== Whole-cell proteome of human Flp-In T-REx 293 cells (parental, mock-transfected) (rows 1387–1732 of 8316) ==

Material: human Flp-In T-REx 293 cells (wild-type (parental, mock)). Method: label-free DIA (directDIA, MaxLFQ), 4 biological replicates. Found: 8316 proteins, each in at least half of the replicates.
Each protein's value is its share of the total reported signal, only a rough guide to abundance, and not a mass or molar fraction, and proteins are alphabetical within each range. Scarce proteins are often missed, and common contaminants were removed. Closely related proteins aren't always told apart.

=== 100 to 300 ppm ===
Gene	Name
CDH2	Cadherin-2
CEP135	Centrosomal protein of 135 kDa
H2BC11/H2BC17/H2BC3/…	Histone H2B type 1-J
HEXA	Beta-hexosaminidase subunit alpha
MRPL13	Large ribosomal subunit protein uL13m
MRPL37	Large ribosomal subunit protein mL37
MYO1B	Unconventional myosin-Ib
RTF1	RNA polymerase-associated protein RTF1 homolog
SKIC3	Superkiller complex protein 3
TBL1XR1	F-box-like/WD repeat-containing protein TBL1XR1

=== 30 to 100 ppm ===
Symbol	Protein name
ABI1	Abl interactor 1
ACBD3	Golgi resident protein GCP60
ACOX1	Peroxisomal acyl-coenzyme A oxidase 1
ACTR1A	Alpha-centractin
AFDN	Afadin
AHCTF1	Protein ELYS
AHCYL1	S-adenosylhomocysteine hydrolase-like protein 1
AIMP2	Aminoacyl tRNA synthase complex-interacting multifunctional protein 2
AK1	Adenylate kinase isoenzyme 1
AK3	GTP:AMP phosphotransferase AK3, mitochondrial
AKR1B1	Aldo-keto reductase family 1 member B1
ALDH9A1	4-trimethylaminobutyraldehyde dehydrogenase
ANAPC1	Anaphase-promoting complex subunit 1
ANKHD1	Ankyrin repeat and KH domain-containing protein 1
ANKLE2	Ankyrin repeat and LEM domain-containing protein 2
ANXA4	Annexin A4
AP1M1	AP-1 complex subunit mu-1
AP2M1	AP-2 complex subunit mu
APMAP	Adipocyte plasma membrane-associated protein
ARF6	ADP-ribosylation factor 6
ARL2	ADP-ribosylation factor-like protein 2
ARL6IP4	ADP-ribosylation factor-like protein 6-interacting protein 4
ARMC6	Armadillo repeat-containing protein 6
ARPC5L	Actin-related protein 2/3 complex subunit 5-like protein
ASCC2	Activating signal cointegrator 1 complex subunit 2
ASCC3	Activating signal cointegrator 1 complex subunit 3
ASPH	Aspartyl/asparaginyl beta-hydroxylase
ATAD2	ATPase family AAA domain-containing protein 2
ATP6V0D1	V-type proton ATPase subunit d 1
ATP6V1H	V-type proton ATPase subunit H
BAIAP2	BAR/IMD domain-containing adapter protein 2
BAX	Apoptosis regulator BAX
BCS1L	Mitochondrial chaperone BCS1
BNIP1	Vesicle transport protein SEC20
BRD8	Bromodomain-containing protein 8
BUD31	Protein BUD31 homolog
C8orf33	UPF0488 protein C8orf33
CARS1	Cysteine--tRNA ligase, cytoplasmic
CASK	Peripheral plasma membrane protein CASK
CCDC134	Coiled-coil domain-containing protein 134
CCDC59	Thyroid transcription factor 1-associated protein 26
CCDC6	Coiled-coil domain-containing protein 6
CCNB1	G2/mitotic-specific cyclin-B1
CD2AP	CD2-associated protein
CDC16	Cell division cycle protein 16 homolog
CDC42	Cell division control protein 42 homolog
CDKAL1	Threonylcarbamoyladenosine tRNA methylthiotransferase
CDKN2AIP	CDKN2A-interacting protein
CDS2	Phosphatidate cytidylyltransferase 2
CEP170	Centrosomal protein of 170 kDa
CHAF1B	Chromatin assembly factor 1 subunit B
CHD1	Chromodomain-helicase-DNA-binding protein 1
CHMP7	Charged multivesicular body protein 7
CMAS	N-acylneuraminate cytidylyltransferase
CNDP2	Cytosolic non-specific dipeptidase
COIL	Coilin
COPS2	COP9 signalosome complex subunit 2
CPOX	Oxygen-dependent coproporphyrinogen-III oxidase, mitochondrial
CPT2	Carnitine O-palmitoyltransferase 2, mitochondrial
CPVL	Probable serine carboxypeptidase CPVL
CRMP1	Dihydropyrimidinase-related protein 1
CSK	Tyrosine-protein kinase CSK
CSNK2A2	Casein kinase II subunit alpha'
CSTF1	Cleavage stimulation factor subunit 1
CTR9	RNA polymerase-associated protein CTR9 homolog
CTSA	Lysosomal protective protein
CUL2	Cullin-2
CYC1	Cytochrome c1, heme protein, mitochondrial
CYFIP1	Cytoplasmic FMR1-interacting protein 1
DCTN1	Dynactin subunit 1
DCTN4	Dynactin subunit 4
DDX10	Probable ATP-dependent RNA helicase DDX10
DDX19B	ATP-dependent RNA helicase DDX19B
DDX31	ATP-dependent DNA helicase DDX31
DDX49	Probable ATP-dependent RNA helicase DDX49
DDX51	ATP-dependent RNA helicase DDX51
DDX52	Probable ATP-dependent RNA helicase DDX52
DERL1	Derlin-1
DHX38	Pre-mRNA-splicing factor ATP-dependent RNA helicase PRP16
DHX8	ATP-dependent RNA helicase DHX8
DIAPH1	Protein diaphanous homolog 1
DIS3	Exosome complex exonuclease RRP44
DMAP1	DNA methyltransferase 1-associated protein 1
DNAJB11	DnaJ homolog subfamily B member 11
DNAJB12	DnaJ homolog subfamily B member 12
DNAJC1	DnaJ homolog subfamily C member 1
DNM1L	Dynamin-1-like protein
DNM2	Dynamin-2
DPYSL3	Dihydropyrimidinase-related protein 3
EED	Polycomb protein EED
EEF1B2	Elongation factor 1-beta
EGLN1	Egl nine homolog 1
EIF2B4	Translation initiation factor eIF2B subunit delta
EIF3F	Eukaryotic translation initiation factor 3 subunit F
EIF4A2	Eukaryotic initiation factor 4A-II
EIF6	Eukaryotic translation initiation factor 6
EMC4	ER membrane protein complex subunit 4
ESYT2	Extended synaptotagmin-2
ETFDH	Electron transfer flavoprotein-ubiquinone oxidoreductase, mitochondrial
EXOC4	Exocyst complex component 4
EXOSC1	Exosome complex component CSL4
EXOSC7	Exosome complex component RRP42
EXOSC8	Exosome complex component RRP43
FAF1	FAS-associated factor 1
FASTKD2	FAST kinase domain-containing protein 2, mitochondrial
FLII	Protein flightless-1 homolog
FMC1	Protein FMC1 homolog
GADD45GIP1	Large ribosomal subunit protein mL64
GGCT	Gamma-glutamylcyclotransferase
GHITM	Growth hormone-inducible transmembrane protein
GLUL	Glutamine synthetase
GMNN	Geminin
GNL3L	Guanine nucleotide-binding protein-like 3-like protein
GNPDA1	Glucosamine-6-phosphate deaminase 1
GOLGB1	Golgin subfamily B member 1
GPS1	COP9 signalosome complex subunit 1
GRAMD1A	Protein Aster-A
GRB2	Growth factor receptor-bound protein 2
GSK3A	Glycogen synthase kinase-3 alpha
HACL1	2-hydroxyacyl-CoA lyase 1
HAT1	Histone acetyltransferase type B catalytic subunit
HCCS	Holocytochrome c-type synthase
HDGF	Hepatoma-derived growth factor
HDGFL2	Hepatoma-derived growth factor-related protein 2
HEXB	Beta-hexosaminidase subunit beta
HEXIM1	Protein HEXIM1
HK2	Hexokinase-2
HNRNPA0	Heterogeneous nuclear ribonucleoprotein A0
HNRNPH1	Heterogeneous nuclear ribonucleoprotein H
HSPA14	Heat shock 70 kDa protein 14
HTATSF1	17S U2 SnRNP complex component HTATSF1
HUWE1	E3 ubiquitin-protein ligase HUWE1
IDH1	Isocitrate dehydrogenase [NADP] cytoplasmic
IGF2R	Cation-independent mannose-6-phosphate receptor
INCENP	Inner centromere protein
INF2	Inverted formin-2
INTS13	Integrator complex subunit 13
IPO4	Importin-4
IQGAP2	Ras GTPase-activating-like protein IQGAP2
ISY1	Pre-mRNA-splicing factor ISY1 homolog
KDM1A	Lysine-specific histone demethylase 1A
KDM3B	Lysine-specific demethylase 3B
KHDRBS3	KH domain-containing, RNA-binding, signal transduction-associated protein 3
KIF2A	Kinesin-like protein KIF2A
KLC4	Kinesin light chain 4
LANCL1	Glutathione S-transferase LANCL1
LASP1	LIM and SH3 domain protein 1
LEMD2	LEM domain-containing protein 2
LEMD3	Inner nuclear membrane protein Man1
LIN28B	Protein lin-28 homolog B
LPCAT3	Lysophospholipid acyltransferase 5
LRPAP1	Alpha-2-macroglobulin receptor-associated protein
LSM14A	Protein LSM14 homolog A
LTV1	Protein LTV1 homolog
LUZP1	Leucine zipper protein 1
MACF1	Microtubule-actin cross-linking factor 1, isoforms 1/2/3/4/5
MAGED2	Melanoma-associated antigen D2
MAT2B	Methionine adenosyltransferase 2 subunit beta
MAZ	Myc-associated zinc finger protein
MBD3	Methyl-CpG-binding domain protein 3
MBOAT7	Membrane-bound acylglycerophosphatidylinositol O-acyltransferase MBOAT7
MCTS1	Malignant T-cell-amplified sequence 1
ME1	NADP-dependent malic enzyme
MECP2	Methyl-CpG-binding protein 2
MGME1	Mitochondrial genome maintenance exonuclease 1
MLEC	Malectin
MMAB	Corrinoid adenosyltransferase MMAB
MPP2	MAGUK p55 subfamily member 2
MRM3	rRNA methyltransferase 3, mitochondrial
MRPL2	Large ribosomal subunit protein uL2m
MRPL24	Large ribosomal subunit protein uL24m
MRPL28	Large ribosomal subunit protein bL28m
MRPL41	Large ribosomal subunit protein mL41
MRPL44	Large ribosomal subunit protein mL44
MRPL47	Large ribosomal subunit protein uL29m
MRPL48	Large ribosomal subunit protein mL48
MRPS11	Small ribosomal subunit protein uS11m
MRPS12	Small ribosomal subunit protein uS12m
MRPS30	Large ribosomal subunit protein mL65
MSN	Moesin
MTCH2	Mitochondrial carrier homolog 2
MTFP1	Mitochondrial fission process protein 1
MTX2	Metaxin-2
MYEF2	Myelin expression factor 2
MYG1	MYG1 exonuclease
NAA16	N-alpha-acetyltransferase 16, NatA auxiliary subunit
NAA50	N-alpha-acetyltransferase 50
NACC1	Nucleus accumbens-associated protein 1
NCAM1	Neural cell adhesion molecule 1
NCKAP1	Nck-associated protein 1
NCSTN	Nicastrin
NDUFA13	NADH dehydrogenase [ubiquinone] 1 alpha subcomplex subunit 13
NDUFB10	NADH dehydrogenase [ubiquinone] 1 beta subcomplex subunit 10
NDUFS5	NADH dehydrogenase [ubiquinone] iron-sulfur protein 5
NDUFV2	NADH dehydrogenase [ubiquinone] flavoprotein 2, mitochondrial
NELFA	Negative elongation factor A
NELFE	Negative elongation factor E
NGDN	Neuroguidin
NHERF1	Na(+)/H(+) exchange regulatory cofactor NHE-RF1
NIFK	MKI67 FHA domain-interacting nucleolar phosphoprotein
NIPBL	Nipped-B-like protein
NOL8	Nucleolar protein 8
NPC1	NPC intracellular cholesterol transporter 1
NPC2	NPC intracellular cholesterol transporter 2
NR2F1	COUP transcription factor 1
NSA2	Ribosome biogenesis protein NSA2 homolog
NSUN4	5-cytosine rRNA methyltransferase NSUN4
NTPCR	Cancer-related nucleoside-triphosphatase
NUDCD2	NudC domain-containing protein 2
OCRL	Inositol polyphosphate 5-phosphatase OCRL
ORC3	Origin recognition complex subunit 3
ORC4	Origin recognition complex subunit 4
OXA1L	Mitochondrial inner membrane protein OXA1L
PAK1IP1	p21-activated protein kinase-interacting protein 1
PAPLN	Papilin
PAWR	PRKC apoptosis WT1 regulator protein
PBK	Lymphokine-activated killer T-cell-originated protein kinase
PBRM1	Protein polybromo-1
PDLIM1	PDZ and LIM domain protein 1
PELO	Protein pelota homolog
PEPD	Xaa-Pro dipeptidase
PFAS	Phosphoribosylformylglycinamidine synthase
PFKL	ATP-dependent 6-phosphofructokinase, liver type
PGM1	Phosphoglucomutase-1
PHAX	Phosphorylated adapter RNA export protein
PIGK	GPI-anchor transamidase
POLE	DNA polymerase epsilon catalytic subunit A
PPP1R10	Serine/threonine-protein phosphatase 1 regulatory subunit 10
PPP1R12A	Protein phosphatase 1 regulatory subunit 12A
PPP2R5D	Serine/threonine-protein phosphatase 2A 56 kDa regulatory subunit delta isoform
PPP4R3A	Serine/threonine-protein phosphatase 4 regulatory subunit 3A
PPWD1	Peptidylprolyl isomerase domain and WD repeat-containing protein 1
PRAMEF17	PRAME family member 17
PREB	Guanine nucleotide-exchange factor SEC12
PRPF38B	Pre-mRNA-splicing factor 38B
PRPSAP2	Phosphoribosyl pyrophosphate synthase-associated protein 2
PSMA2	Proteasome subunit alpha type-2
PTAR1	Protein prenyltransferase alpha subunit repeat-containing protein 1
PTPN11	Tyrosine-protein phosphatase non-receptor type 11
PUS7	Pseudouridylate synthase 7 homolog
PYCR2	Pyrroline-5-carboxylate reductase 2
PYM1	Partner of Y14 and mago
QKI	KH domain-containing RNA-binding protein QKI
RAB3GAP2	Rab3 GTPase-activating protein non-catalytic subunit
RAB5B	Ras-related protein Rab-5B
RAB9A	Ras-related protein Rab-9A
RABL6	Rab-like protein 6
RAI14	Ankycorbin
RAVER1	Ribonucleoprotein PTB-binding 1
RBM27	RNA-binding protein 27
RBM5	RNA-binding protein 5
RCOR1	REST corepressor 1
RIOX1	Ribosomal oxygenase 1
RNASEH2B	Ribonuclease H2 subunit B
RNF20	E3 ubiquitin-protein ligase BRE1A
RNMT	mRNA cap guanine-N(7) methyltransferase
RPL37A	Large ribosomal subunit protein eL43
RPP30	Ribonuclease P protein subunit p30
RPRD1A	Regulation of nuclear pre-mRNA domain-containing protein 1A
RPRD1B	Regulation of nuclear pre-mRNA domain-containing protein 1B
RPS19BP1	Active regulator of SIRT1
RPS24	Small ribosomal subunit protein eS24
RPS6KA3	Ribosomal protein S6 kinase alpha-3
SAP30BP	SAP30-binding protein
SATB1	DNA-binding protein SATB1
SATB2	DNA-binding protein SATB2
SCARB2	Lysosome membrane protein 2
SDE2	Splicing regulator SDE2
SDF4	45 kDa calcium-binding protein
SEMA6D	Semaphorin-6D
SEPTIN2	Septin-2
SF3B6	Splicing factor 3B subunit 6
SFSWAP	Splicing factor, suppressor of white-apricot homolog
SGPL1	Sphingosine-1-phosphate lyase 1
SH3GL2	Endophilin-A1
SLC1A3	Excitatory amino acid transporter 1
SLC7A1	High affinity cationic amino acid transporter 1
SLTM	SAFB-like transcription modulator
SLU7	Pre-mRNA-splicing factor SLU7
SMAD9	Mothers against decapentaplegic homolog 9
SMARCA1	SWI/SNF-related matrix-associated actin-dependent regulator of chromatin subfamily A member 1
SMARCC1	SWI/SNF complex subunit SMARCC1
SMARCD2	SWI/SNF-related matrix-associated actin-dependent regulator of chromatin subfamily D member 2
SNIP1	Smad nuclear-interacting protein 1
SNTB2	Beta-2-syntrophin
SPAG9	C-Jun-amino-terminal kinase-interacting protein 4
SPCS2	Signal peptidase complex subunit 2
SPINK5	Serine protease inhibitor Kazal-type 5
SPTLC2	Serine palmitoyltransferase 2
SRFBP1	Serum response factor-binding protein 1
SRPK2	SRSF protein kinase 2
STAT1	Signal transducer and activator of transcription 1-alpha/beta
STAU2	Double-stranded RNA-binding protein Staufen homolog 2
SUPV3L1	ATP-dependent RNA helicase SUPV3L1, mitochondrial
SUZ12	Polycomb protein SUZ12
SYMPK	Symplekin
TBL2	Transducin beta-like protein 2
TBRG4	FAST kinase domain-containing protein 4
TES	Testin
TIMM22	Mitochondrial import inner membrane translocase subunit Tim22
TMEM259	Membralin
TMEM43	Transmembrane protein 43
TMEM65	Transmembrane protein 65
TMEM70	Transmembrane protein 70, mitochondrial
TNPO3	Transportin-3
TOMM22	Mitochondrial import receptor subunit TOM22 homolog
TOR1A	Torsin-1A
TPD52	Tumor protein D52
TPP2	Tripeptidyl-peptidase 2
TRA2B	Transformer-2 protein homolog beta
TRIM25	E3 ubiquitin/ISG15 ligase TRIM25
TRIM33	E3 ubiquitin-protein ligase TRIM33
TRMT1	tRNA (guanine(26)-N(2))-dimethyltransferase
TSN	Translin
TXN	Thioredoxin
U2AF2	Splicing factor U2AF 65 kDa subunit
UBA52	Ubiquitin-ribosomal protein eL40 fusion protein
UBAP2	Ubiquitin-associated protein 2
UGDH	UDP-glucose 6-dehydrogenase
UMPS	Uridine 5'-monophosphate synthase
UNC45A	Protein unc-45 homolog A
UQCRB	Cytochrome b-c1 complex subunit 7
USO1	General vesicular transport factor p115
USP36	Ubiquitin carboxyl-terminal hydrolase 36
UTP25	U3 small nucleolar RNA-associated protein 25 homolog
VPS35	Vacuolar protein sorting-associated protein 35
VPS4B	Vacuolar protein sorting-associated protein 4B
WAC	WW domain-containing adapter protein with coiled-coil
WAPL	Wings apart-like protein homolog
WASHC2C	WASH complex subunit 2C
WDR74	WD repeat-containing protein 74
YIPF5	Protein YIPF5
YIPF6	Protein YIPF6
YTHDC2	3'-5' RNA helicase YTHDC2
ZMAT2	Zinc finger matrin-type protein 2
ZNF281	Zinc finger protein 281